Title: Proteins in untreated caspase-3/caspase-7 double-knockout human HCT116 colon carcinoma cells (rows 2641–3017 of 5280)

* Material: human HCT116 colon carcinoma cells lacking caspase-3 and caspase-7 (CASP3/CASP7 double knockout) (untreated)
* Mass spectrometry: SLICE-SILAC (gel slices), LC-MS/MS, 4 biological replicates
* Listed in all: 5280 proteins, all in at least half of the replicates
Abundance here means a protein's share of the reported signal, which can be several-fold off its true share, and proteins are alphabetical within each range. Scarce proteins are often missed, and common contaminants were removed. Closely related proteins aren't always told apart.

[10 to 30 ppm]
gene	protein_id	name
ABCB10	Q9NRK6	ATP-binding cassette sub-family B member 10, mitochondrial
ABCC1	P33527	Multidrug resistance-associated protein 1
ABRACL	Q9P1F3	Costars family protein ABRACL
ABRAXAS2	Q15018	BRISC complex subunit Abraxas 2
ACAP2	Q15057	Arf-GAP with coiled-coil, ANK repeat and PH domain-containing protein 2
ACSS2	Q9NR19	Acetyl-coenzyme A synthetase, cytoplasmic
ADD1	P35611	Alpha-adducin
ADPRS	Q9NX46	ADP-ribosylhydrolase ARH3
AGK	Q53H12	Acylglycerol kinase, mitochondrial
AGO2	Q9UKV8	Protein argonaute-2
AKAP8L	Q9ULX6	A-kinase anchor protein 8-like
ALCAM	Q13740	CD166 antigen
ALDH5A1	P51649	Succinate-semialdehyde dehydrogenase, mitochondrial
ALG2	Q9H553	Alpha-1,3/1,6-mannosyltransferase ALG2
ALKBH5	Q6P6C2	RNA demethylase ALKBH5
ALPP/ALPG	P05187	Alkaline phosphatase, placental type
ANAPC5	Q9UJX4	Anaphase-promoting complex subunit 5
AP1M1	Q9BXS5	AP-1 complex subunit mu-1
APPL1	Q9UKG1	DCC-interacting protein 13-alpha
ARFGAP1	Q8N6T3	ADP-ribosylation factor GTPase-activating protein 1
ARHGEF2	Q92974	Rho guanine nucleotide exchange factor 2
ARK2N	Q96B23	Protein ARK2N
ARL8A	Q96BM9	ADP-ribosylation factor-like protein 8A
ARMCX3	Q9UH62	Armadillo repeat-containing X-linked protein 3
ATG4B	Q9Y4P1	Cysteine protease ATG4B
ATG5	Q9H1Y0	Autophagy protein 5
ATG7	O95352	Ubiquitin-like modifier-activating enzyme ATG7
ATP1B1	P05026	Sodium/potassium-transporting ATPase subunit beta-1
ATP2B1/ATP2B4	P20020	Plasma membrane calcium-transporting ATPase 1
ATP5PF	P18859	ATP synthase peripheral stalk subunit F6, mitochondrial
ATP6V1D	Q9Y5K8	V-type proton ATPase subunit D
ATPAF2	Q8N5M1	ATP synthase mitochondrial F1 complex assembly factor 2
ATRX	P46100	Transcriptional regulator ATRX
AVL9	Q8NBF6	Late secretory pathway protein AVL9 homolog
B2M	P61769	Beta-2-microglobulin
BAIAP2L1	Q9UHR4	BAR/IMD domain-containing adapter protein 2-like 1
BCAT2	O15382	Branched-chain-amino-acid aminotransferase, mitochondrial
BCL2L13	Q9BXK5	Bcl-2-like protein 13
BCS1L	Q9Y276	Mitochondrial chaperone BCS1
BLM	P54132	RecQ-like DNA helicase BLM
BNIP1	Q12981	Vesicle transport protein SEC20
BPNT2	Q9NX62	Golgi-resident adenosine 3',5'-bisphosphate 3'-phosphatase
BRD2	P25440	Bromodomain-containing protein 2
C8orf82	Q6P1X6	UPF0598 protein C8orf82
CALB2	P22676	Calretinin
CCDC137	Q6PK04	Coiled-coil domain-containing protein 137
CCDC22	O60826	Coiled-coil domain-containing protein 22
CCDC59	Q9P031	Thyroid transcription factor 1-associated protein 26
CDC16	Q13042	Cell division cycle protein 16 homolog
CDK12	Q9NYV4	Cyclin-dependent kinase 12
CDKN2AIP	Q9NXV6	CDKN2A-interacting protein
CELF1	Q92879	CUGBP Elav-like family member 1
CENPF	P49454	Centromere protein F
CEP131	Q9UPN4	Centrosomal protein of 131 kDa
CERS2	Q96G23	Ceramide synthase 2
CERT1	Q9Y5P4	Ceramide transfer protein
CETN2	P41208	Centrin-2
CHMP2B	Q9UQN3	Charged multivesicular body protein 2b
CHMP3	Q9Y3E7	Charged multivesicular body protein 3
CHMP4A	Q9BY43	Charged multivesicular body protein 4a
CHMP5	Q9NZZ3	Charged multivesicular body protein 5
CHMP7	Q8WUX9	Charged multivesicular body protein 7
CHRAC1	Q9NRG0	Chromatin accessibility complex protein 1
CIAO2B	Q9Y3D0	Cytosolic iron-sulfur assembly component 2B
CISD1	Q9NZ45	CDGSH iron-sulfur domain-containing protein 1
CKMT1A	P12532	Creatine kinase U-type, mitochondrial
CKS1B/CKS2	P61024	Cyclin-dependent kinases regulatory subunit 1
CLPTM1	O96005	Putative lipid scramblase CLPTM1
CNEP1R1	Q8N9A8	Nuclear envelope phosphatase-regulatory subunit 1
CNOT10	Q9H9A5	CCR4-NOT transcription complex subunit 10
CNOT3	O75175	CCR4-NOT transcription complex subunit 3
CNPY3	Q9BT09	Protein canopy homolog 3
COA3	Q9Y2R0	Cytochrome c oxidase assembly factor 3 homolog, mitochondrial
COA7	Q96BR5	Cytochrome c oxidase assembly factor 7
COG7	P83436	Conserved oligomeric Golgi complex subunit 7
COG8	Q96MW5	Conserved oligomeric Golgi complex subunit 8
COQ5	Q5HYK3	2-methoxy-6-polyprenyl-1,4-benzoquinol methylase, mitochondrial
COX7A2L	O14548	Cytochrome c oxidase subunit 7A2-like, mitochondrial
CREB1	P16220	Cyclic AMP-responsive element-binding protein 1
CRYZL1	O95825	Quinone oxidoreductase-like protein 1
CSNK1D	P48730	Casein kinase I isoform delta
CSRP2	Q16527	Cysteine and glycine-rich protein 2
CTCF	P49711	Transcriptional repressor CTCF
CTH	P32929	Cystathionine gamma-lyase
CTNNAL1	Q9UBT7	Alpha-catulin
CTU2	Q2VPK5	Cytoplasmic tRNA 2-thiolation protein 2
CWC22	Q9HCG8	Pre-mRNA-splicing factor CWC22 homolog
CWC27	Q6UX04	Spliceosome-associated protein CWC27 homolog
CYFIP2	Q96F07	Cytoplasmic FMR1-interacting protein 2
CYP2S1	Q96SQ9	Cytochrome P450 2S1
DDI2	Q5TDH0	Protein DDI1 homolog 2
DDX31	Q9H8H2	ATP-dependent DNA helicase DDX31
DDX55	Q8NHQ9	ATP-dependent RNA helicase DDX55
DERA	Q9Y315	Deoxyribose-phosphate aldolase
DGLUCY	Q7Z3D6	D-glutamate cyclase, mitochondrial
DHPS	P49366	Deoxyhypusine synthase
DHX57	Q6P158	Putative ATP-dependent RNA helicase DHX57
DIP2B	Q9P265	Disco-interacting protein 2 homolog B
DIS3L2	Q8IYB7	DIS3-like exonuclease 2
DOHH	Q9BU89	Deoxyhypusine hydroxylase
DPCD	Q9BVM2	Protein DPCD
DST	Q03001	Dystonin
DUSP23	Q9BVJ7	Dual specificity protein phosphatase 23
EARS2	Q5JPH6	Nondiscriminating glutamyl-tRNA synthetase EARS2, mitochondrial
EBF2	Q9HAK2	Transcription factor COE2
ECI2	O75521	Enoyl-CoA delta isomerase 2
EDRF1	Q3B7T1	Erythroid differentiation-related factor 1
EEFSEC	P57772	Selenocysteine-specific elongation factor
EFL1	Q7Z2Z2	Elongation factor-like GTPase 1
EGLN1	Q9GZT9	Egl nine homolog 1
EHMT2	Q96KQ7	Histone-lysine N-methyltransferase EHMT2
EIF1AD	Q8N9N8	Probable RNA-binding protein EIF1AD
EIF2D	P41214	Eukaryotic translation initiation factor 2D
EIPR1	Q53HC9	EARP and GARP complex-interacting protein 1
ELMO3	Q96BJ8	Engulfment and cell motility protein 3
ENDOD1	O94919	Endonuclease domain-containing 1 protein
ERG28	Q9UKR5	Ergosterol biosynthetic protein 28 homolog
ERI1	Q8IV48	3'-5' exoribonuclease 1
ERLIN2	O94905	Erlin-2
EXOC5	O00471	Exocyst complex component 5
EXOC8	Q8IYI6	Exocyst complex component 8
EXOSC1	Q9Y3B2	Exosome complex component CSL4
EXOSC2	Q13868	Exosome complex component RRP4
EXOSC6	Q5RKV6	Exosome complex component MTR3
FAM114A2	Q9NRY5	Protein FAM114A2
FAM136A	Q96C01	Protein FAM136A
FAM169A	Q9Y6X4	Soluble lamin-associated protein of 75 kDa
FAM98A	Q8NCA5	Protein FAM98A
FIP1L1	Q6UN15	Pre-mRNA 3'-end-processing factor FIP1
FIS1	Q9Y3D6	Mitochondrial fission 1 protein
FKBP9/FKBP9P1	O95302	Peptidyl-prolyl cis-trans isomerase FKBP9
FLOT2	Q14254	Flotillin-2
FNDC3A	Q9Y2H6	Fibronectin type-III domain-containing protein 3A
FOXK2	Q01167	Forkhead box protein K2
GALNT2	Q10471	Polypeptide N-acetylgalactosaminyltransferase 2
GAN	Q9H2C0	Gigaxonin
GATAD2B	Q8WXI9	Transcriptional repressor p66-beta
GBA1	P04062	Lysosomal acid glucosylceramidase
GGPS1	O95749	Geranylgeranyl pyrophosphate synthase
GINS2	Q9Y248	DNA replication complex GINS protein PSF2
GINS3	Q9BRX5	DNA replication complex GINS protein PSF3
GLIPR2	Q9H4G4	Golgi-associated plant pathogenesis-related protein 1
GLRX	P35754	Glutaredoxin-1
GLRX5	Q86SX6	Glutaredoxin-related protein 5, mitochondrial
GMPR2	Q9P2T1	GMP reductase 2
GNG12	Q9UBI6	Guanine nucleotide-binding protein G(I)/G(S)/G(O) subunit gamma-12
GOLGA2	Q08379	Golgin subfamily A member 2
GOLGA4	Q13439	Golgin subfamily A member 4
GOSR1	O95249	Golgi SNAP receptor complex member 1
GPATCH4	Q5T3I0	G patch domain-containing protein 4
GPD1L	Q8N335	Glycerol-3-phosphate dehydrogenase 1-like protein
GPKOW	Q92917	G-patch domain and KOW motifs-containing protein
GRK2	P25098	Beta-adrenergic receptor kinase 1
GTF3C2	Q8WUA4	General transcription factor 3C polypeptide 2
GTPBP1	O00178	GTP-binding protein 1
GTPBP3	Q969Y2	5-taurinomethyluridine-[tRNA] synthase subunit GTPB3, mitochondrial
HAGH	Q16775	Hydroxyacylglutathione hydrolase, mitochondrial
HDDC2	Q7Z4H3	5'-deoxynucleotidase HDDC2
HEATR6	Q6AI08	HEAT repeat-containing protein 6
HERC2	O95714	E3 ubiquitin-protein ligase HERC2
HEXA	P06865	Beta-hexosaminidase subunit alpha
HIGD1A	Q9Y241	HIG1 domain family member 1A, mitochondrial
HLA-H	P01893	Putative HLA class I histocompatibility antigen, alpha chain H
HSP90AA4P	Q58FG1	Putative heat shock protein HSP 90-alpha A4
HTATIP2	Q9BUP3	Protein HTATIP2
HTRA2	O43464	Serine protease HTRA2, mitochondrial
IFIT5	Q13325	Interferon-induced protein with tetratricopeptide repeats 5
IFT27	Q9BW83	Intraflagellar transport protein 27 homolog
INCENP	Q9NQS7	Inner centromere protein
INTS11	Q5TA45	Integrator complex subunit 11
INTS13	Q9NVM9	Integrator complex subunit 13
IWS1	Q96ST2	Protein IWS1 homolog
KAT7	O95251	Histone acetyltransferase KAT7
KCTD5	Q9NXV2	BTB/POZ domain-containing protein KCTD5
KEAP1	Q14145	Kelch-like ECH-associated protein 1
KIF11	P52732	Kinesin-like protein KIF11
KRAS	P01116	GTPase KRas
LAMC1	P11047	Laminin subunit gamma-1
LEO1	Q8WVC0	RNA polymerase-associated protein LEO1
LHPP	Q9H008	Phospholysine phosphohistidine inorganic pyrophosphate phosphatase
LPP	Q93052	Lipoma-preferred partner
LRRC40	Q9H9A6	Leucine-rich repeat-containing protein 40
LRRC41	Q15345	Leucine-rich repeat-containing protein 41
LZIC	Q8WZA0	Protein LZIC
MACROD1	Q9BQ69	ADP-ribose glycohydrolase MACROD1
MAP4K4	O95819	Mitogen-activated protein kinase kinase kinase kinase 4
MAPK3	P27361	Mitogen-activated protein kinase 3
MAPKAPK3	Q16644	MAP kinase-activated protein kinase 3
MAVS	Q7Z434	Mitochondrial antiviral-signaling protein
MBD3	O95983	Methyl-CpG-binding domain protein 3
MCAT	Q8IVS2	Malonyl-CoA-acyl carrier protein transacylase, mitochondrial
MCU	Q8NE86	Calcium uniporter protein, mitochondrial
MED20	Q9H944	Mediator of RNA polymerase II transcription subunit 20
MED23	Q9ULK4	Mediator of RNA polymerase II transcription subunit 23
METTL15	A6NJ78	12S rRNA N(4)-cytidine methyltransferase METTL15
MFN2	O95140	Mitofusin-2
MRPL10	Q7Z7H8	Large ribosomal subunit protein uL10m
MRPL28	Q13084	Large ribosomal subunit protein bL28m
MRPL3	P09001	Large ribosomal subunit protein uL3m
MRPL32	Q9BYC8	Large ribosomal subunit protein bL32m
MRPL39	Q9NYK5	Large ribosomal subunit protein mL39
MRPL41	Q8IXM3	Large ribosomal subunit protein mL41
MRPL46	Q9H2W6	Large ribosomal subunit protein mL46
MRPS10	P82664	Small ribosomal subunit protein uS10m
MTHFS	P49914	5-formyltetrahydrofolate cyclo-ligase
MTIF2	P46199	Translation initiation factor IF-2, mitochondrial
MTX2	O75431	Metaxin-2
MYO5A	Q9Y4I1	Unconventional myosin-Va
NARS2	Q96I59	Asparaginyl-tRNA synthetase
NCBP2	P52298	Nuclear cap-binding protein subunit 2
NCDN	Q9UBB6	Neurochondrin
NCK1	P16333	SH2/SH3 adapter protein NCK1
NDUFA2	O43678	NADH dehydrogenase [ubiquinone] 1 alpha subcomplex subunit 2
NDUFAF2	Q8N183	NADH dehydrogenase [ubiquinone] 1 alpha subcomplex assembly factor 2
NDUFB3	O43676	NADH dehydrogenase [ubiquinone] 1 beta subcomplex subunit 3
NDUFB5	O43674	NADH dehydrogenase [ubiquinone] 1 beta subcomplex subunit 5, mitochondrial
NDUFB8	O95169	NADH dehydrogenase [ubiquinone] 1 beta subcomplex subunit 8, mitochondrial
NDUFC2/NDUFC2-KCTD14	O95298	NADH dehydrogenase [ubiquinone] 1 subunit C2
NDUFS6	O75380	NADH dehydrogenase [ubiquinone] iron-sulfur protein 6, mitochondrial
NDUFS7	O75251	NADH dehydrogenase [ubiquinone] iron-sulfur protein 7, mitochondrial
NECAP1	Q8NC96	Adaptin ear-binding coat-associated protein 1
NELFE	P18615	Negative elongation factor E
NOL3	O60936	Nucleolar protein 3
NOL9	Q5SY16	Polynucleotide 5'-hydroxyl-kinase NOL9
NOM1	Q5C9Z4	Nucleolar MIF4G domain-containing protein 1
NR2C2AP	Q86WQ0	Nuclear receptor 2C2-associated protein
NUBP2	Q9Y5Y2	Cytosolic Fe-S cluster assembly factor NUBP2
NUDT1	P36639	Oxidized purine nucleoside triphosphate hydrolase
NUDT15	Q9NV35	Nucleotide triphosphate diphosphatase NUDT15
NUDT2	P50583	Bis(5'-nucleosyl)-tetraphosphatase [asymmetrical]
OPLAH	O14841	5-oxoprolinase
ORC5	O43913	Origin recognition complex subunit 5
OSBPL9	Q96SU4	Oxysterol-binding protein-related protein 9
OSTF1	Q92882	Osteoclast-stimulating factor 1
OTUD6B	Q8N6M0	Deubiquitinase OTUD6B
OXA1L	Q15070	Mitochondrial inner membrane protein OXA1L
PALD1	Q9ULE6	Paladin
PALLD	Q8WX93	Palladin
PALS2	Q9NZW5	Protein PALS2
PAXBP1	Q9Y5B6	PAX3- and PAX7-binding protein 1
PCCB	P05166	Propionyl-CoA carboxylase beta chain, mitochondrial
PCYT1A	P49585	Choline-phosphate cytidylyltransferase A
PDCD4	Q53EL6	Programmed cell death protein 4
PEX14	O75381	Peroxisomal membrane protein PEX14
PHF2	O75151	Lysine-specific demethylase PHF2
PIH1D1	Q9NWS0	PIH1 domain-containing protein 1
PIK3R4	Q99570	Phosphoinositide 3-kinase regulatory subunit 4
PIN4	Q9Y237	Peptidyl-prolyl cis-trans isomerase NIMA-interacting 4
PIP4K2A	P48426	Phosphatidylinositol 5-phosphate 4-kinase type-2 alpha
PLCG1	P19174	1-phosphatidylinositol 4,5-bisphosphate phosphodiesterase gamma-1
PNKP	Q96T60	Bifunctional polynucleotide phosphatase/kinase
PNPLA6	Q8IY17	Patatin-like phospholipase domain-containing protein 6
POLD2	P49005	DNA polymerase delta subunit 2
POLE	Q07864	DNA polymerase epsilon catalytic subunit A
POLR1G	O15446	DNA-directed RNA polymerase I subunit RPA34
POLR2G	P62487	DNA-directed RNA polymerase II subunit RPB7
POLR3A	O14802	DNA-directed RNA polymerase III subunit RPC1
POLRMT	O00411	DNA-directed RNA polymerase, mitochondrial
PPIP5K2	O43314	Inositol hexakisphosphate and diphosphoinositol-pentakisphosphate kinase 2
PPP1R2/PPP1R2B	P41236	Protein phosphatase inhibitor 2
PPP2R5E	Q16537	Serine/threonine-protein phosphatase 2A 56 kDa regulatory subunit epsilon isoform
PPP4R1	Q8TF05	Serine/threonine-protein phosphatase 4 regulatory subunit 1
PPT1	P50897	Palmitoyl-protein thioesterase 1
PRC1	O43663	Protein regulator of cytokinesis 1
PRKAG1	P54619	5'-AMP-activated protein kinase subunit gamma-1
PTBP3	O95758	Polypyrimidine tract-binding protein 3
PTGR2	Q8N8N7	Prostaglandin reductase 2
PTPMT1	Q8WUK0	Phosphatidylglycerophosphatase and protein-tyrosine phosphatase 1
QTRT1	Q9BXR0	Queuine tRNA-ribosyltransferase catalytic subunit 1
RAB13	P51153	Ras-related protein Rab-13
RAB25	P57735	Ras-related protein Rab-25
RAB43	Q86YS6	Ras-related protein Rab-43
RAB4A	P20338	Ras-related protein Rab-4A
RAB9A	P51151	Ras-related protein Rab-9A
RABL6	Q3YEC7	Rab-like protein 6
RAC2	P15153	Ras-related C3 botulinum toxin substrate 2
RAP1B/RAP1BL	P61224	Ras-related protein Rap-1b
RBFOX2	B0QYV1	RNA binding protein fox-1 homolog
RBM19	Q9Y4C8	Probable RNA-binding protein 19
RBM47	A0AV96	RNA-binding protein 47
RBMS2	Q15434	RNA-binding motif, single-stranded-interacting protein 2
RBP7	Q96R05	Retinoid-binding protein 7
RBX1	P62877	E3 ubiquitin-protein ligase RBX1
REPS1	Q96D71	RalBP1-associated Eps domain-containing protein 1
RER1	O15258	Protein RER1
RGS10	O43665	Regulator of G-protein signaling 10
RHOC	P08134	Rho-related GTP-binding protein RhoC
RHOF	Q9HBH0	Rho-related GTP-binding protein RhoF
RHOT2	Q8IXI1	Mitochondrial Rho GTPase 2
RIMOC1	A6NDU8	RAB7A-interacting MON1-CCZ1 complex subunit 1
RIN1	Q13671	Ras and Rab interactor 1
RIOK2	Q9BVS4	Serine/threonine-protein kinase RIO2
RNF214	Q8ND24	RING finger protein 214
RNGTT	O60942	mRNA-capping enzyme
RPP38	P78345	Ribonuclease P protein subunit p38
RPS19BP1	Q86WX3	Active regulator of SIRT1
RPTOR	Q8N122	Regulatory-associated protein of mTOR
RRAGC/RRAGD	Q9HB90	Ras-related GTP-binding protein C
RRP7A	Q9Y3A4	Ribosomal RNA-processing protein 7 homolog A
RSF1	Q96T23	Remodeling and spacing factor 1
RTF2	Q9BY42	Replication termination factor 2
RTKN	Q9BST9	Rhotekin
RUFY1	Q96T51	RUN and FYVE domain-containing protein 1
SAAL1	Q96ER3	Protein SAAL1
SAR1B	Q9Y6B6	Small COPII coat GTPase SAR1B
SBNO1	A3KN83	Protein strawberry notch homolog 1
SCO1	O75880	Protein SCO1 homolog, mitochondrial
SCO2	O43819	Protein SCO2 homolog, mitochondrial
SCYL2	Q6P3W7	SCY1-like protein 2
SDSL	Q96GA7	Serine dehydratase-like
SEC16A	O15027	Protein transport protein Sec16A
SEC63	Q9UGP8	Translocation protein SEC63 homolog
SELENOH	Q8IZQ5	Selenoprotein H
SF3B5	Q9BWJ5	Splicing factor 3B subunit 5
SH3PXD2B	A1X283	SH3 and PX domain-containing protein 2B
SHOC2	Q9UQ13	Leucine-rich repeat protein SHOC-2
SIGMAR1	Q99720	Sigma non-opioid intracellular receptor 1
SLC1A3	P43003	Excitatory amino acid transporter 1
SLX9	Q9NSI2	Ribosome biogenesis protein SLX9 homolog
SMARCAD1	Q9H4L7	SWI/SNF-related matrix-associated actin-dependent regulator of chromatin subfamily A containing DEAD/H box 1
SMG8	Q8ND04	Nonsense-mediated mRNA decay factor SMG8
SNRPG/SNRPGP15	P62308	Small nuclear ribonucleoprotein G
SNX4	O95219	Sorting nexin-4
SPG21	Q9NZD8	Maspardin
SPIN1	Q9Y657	Spindlin-1
SPRYD4	Q8WW59	SPRY domain-containing protein 4
SPRYD7	Q5W111	SPRY domain-containing protein 7
SRGAP1	Q7Z6B7	SLIT-ROBO Rho GTPase-activating protein 1
STRN	O43815	Striatin
STRN4	Q9NRL3	Striatin-4
STUB1	Q9UNE7	E3 ubiquitin-protein ligase CHIP
STX12	Q86Y82	Syntaxin-12
STX3	Q13277	Syntaxin-3
SURF4	O15260	Surfeit locus protein 4
SUZ12	Q15022	Polycomb protein SUZ12
TAB1	Q15750	TGF-beta-activated kinase 1 and MAP3K7-binding protein 1
TACSTD2	P09758	Tumor-associated calcium signal transducer 2
TFB1M	Q8WVM0	Dimethyladenosine transferase 1, mitochondrial
THG1L	Q9NWX6	Probable tRNA(His) guanylyltransferase
THOC5	Q13769	THO complex subunit 5
TIMM21	Q9BVV7	Mitochondrial import inner membrane translocase subunit Tim21
TJP2	Q9UDY2	Tight junction protein 2
TMED5	Q9Y3A6	Transmembrane emp24 domain-containing protein 5
TNFAIP2	Q03169	Tumor necrosis factor alpha-induced protein 2
TNS3	Q68CZ2	Tensin-3
TNS4	Q8IZW8	Tensin-4
TPX2	Q9ULW0	Targeting protein for Xklp2
TRAPPC5	Q8IUR0	Trafficking protein particle complex subunit 5
TRIOBP	Q9H2D6	TRIO and F-actin-binding protein
TRIR	Q9BQ61	Telomerase RNA component interacting RNase
TTC27	Q6P3X3	Tetratricopeptide repeat protein 27
TTC9C	Q8N5M4	Tetratricopeptide repeat protein 9C
TTI1	O43156	TELO2-interacting protein 1 homolog
TUBGCP2	Q9BSJ2	Gamma-tubulin complex component 2
TUBGCP3	Q96CW5	Gamma-tubulin complex component 3
TXLNG	Q9NUQ3	Gamma-taxilin
TXNRD2	Q9NNW7	Thioredoxin reductase 2, mitochondrial
UBE2A	P49459	Ubiquitin-conjugating enzyme E2 A
UBE2E3	Q969T4	Ubiquitin-conjugating enzyme E2 E3
UBL5	Q9BZL1	Ubiquitin-like protein 5
UFSP2	Q9NUQ7	Ufm1-specific protease 2
UROD	P06132	Uroporphyrinogen decarboxylase
USP3	Q9Y6I4	Ubiquitin carboxyl-terminal hydrolase 3
VAMP7	P51809	Vesicle-associated membrane protein 7
VPS26B	Q4G0F5	Vacuolar protein sorting-associated protein 26B
VPS45	Q9NRW7	Vacuolar protein sorting-associated protein 45
WASHC4	Q2M389	WASH complex subunit 4
WBP2	Q969T9	WW domain-binding protein 2
WDR33	Q9C0J8	pre-mRNA 3' end processing protein WDR33
WDR55	Q9H6Y2	WD repeat-containing protein 55
WTAP	Q15007	Pre-mRNA-splicing regulator WTAP
XPNPEP3	Q9NQH7	Xaa-Pro aminopeptidase 3
YRDC	Q86U90	Threonylcarbamoyl-AMP synthase
ZC3H14	Q6PJT7	Zinc finger CCCH domain-containing protein 14
ZFP91	Q96JP5	E3 ubiquitin-protein ligase ZFP91
ZNF512	Q96ME7	Zinc finger protein 512
ZNG1A/ZNG1B	Q9BRT8	Zinc-regulated GTPase metalloprotein activator 1A